Arabidopsis thaliana Fasciclin-like arabinogalactan protein 7 (FLA7)

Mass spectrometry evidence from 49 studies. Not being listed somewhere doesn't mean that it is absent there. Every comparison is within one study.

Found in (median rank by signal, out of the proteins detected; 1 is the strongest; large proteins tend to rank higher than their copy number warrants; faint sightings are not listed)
* leaf trichomes	rank 30 of 940 (1 study)
* root	rank 160 of 5700 (6 studies, 73 to 2200)
* shoot	rank 360 of 6000 (3 studies, 330 to 1100)
* seedling	rank 630 of 4700 (13 studies, middle half 500 to 1100)
* rosette	rank 630 of 3800 (3 studies, 560 to 1700)
* dry seed	rank 680 of 2800 (1 study)
* leaf	rank 810 of 2700 (12 studies, middle half 590 to 1500)
* seed	rank 1600 of 7800 (1 study)
* whole plant	rank 1300 of 4800 (4 studies, 1000 to 3100)
* leaf epidermis	rank 1900 of 3700 (1 study)
* leaf epidermis (Arabidopsis thaliana with Fusarium graminearum)	rank 2300 of 3600 (1 study)

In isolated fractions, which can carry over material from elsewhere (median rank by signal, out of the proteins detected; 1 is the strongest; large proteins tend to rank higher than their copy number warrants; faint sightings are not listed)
* root, plasma membrane	rank 130 of 4800 (1 study)
* hypocotyl, membranes	rank 65 of 910 (1 study)
* leaf apoplast, apoplastic fluid (Arabidopsis thaliana with Albugo laibachii)	rank 140 of 2000 (1 study)
* seedling, heat-stable proteome	rank 92 of 650 (1 study)
* leaf apoplast, apoplastic fluid	rank 160 of 1800 (1 study)
* leaf apoplast, apoplastic fluid (Arabidopsis thaliana with Albugo candida)	rank 200 of 2000 (1 study)
* hypocotyl, cytosol	rank 290 of 2900 (1 study)
* rosette, apoplast	rank 160 of 820 (1 study)
* seed, polysomes	rank 530 of 5300 (1 study)
* leaf, cell wall	rank 480 of 2300 (1 study)
* leaf, membranes	rank 600 of 2600 (1 study)
* seed, monosomes	rank 1200 of 6300 (1 study)

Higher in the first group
* 72 h vs 48 h after imbibition, in seeds of Arabidopsis thaliana Col-0: 6.2-fold (n=3)
* nitrogen starvation vs control with nitrogen, in Arabidopsis thaliana Col-0 plants: 1.9-fold (n=4)
* nitrogen starvation vs control with nitrogen, in atg5 knockout, in Arabidopsis thaliana plants: 1.8-fold (n=4)
* nitrogen starvation vs control with nitrogen, in atg8 nine-gene mutant, in Arabidopsis thaliana plants: 1.6-fold (n=4)

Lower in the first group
* 150 mM NaCl for 2 days vs untreated, in Col-0, in seedlings of Arabidopsis thaliana Col-0: 13-fold (n=3)

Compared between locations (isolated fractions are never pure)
* purified trichomes vs trichome-depleted leaf, in Arabidopsis thaliana: 22-fold higher (n=4)